# METAP1b – Methionine aminopeptidase 1b, Plasmodium falciparum [Q8IJP2]

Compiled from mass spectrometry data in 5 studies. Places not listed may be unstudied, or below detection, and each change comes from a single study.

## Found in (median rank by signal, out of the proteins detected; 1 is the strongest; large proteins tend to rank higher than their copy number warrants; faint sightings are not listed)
cultured cells  #1300 of 3800 (2 studies, 920 to 1600)
asexual blood stage (Plasmodium falciparum with Homo sapiens)  #1700 of 5900 (1 study)
ookinetes  #860 of 1400 (1 study)
stage V gametocytes  #1400 of 2300 (1 study)
gametocytes  #2600 of 4700 (1 study)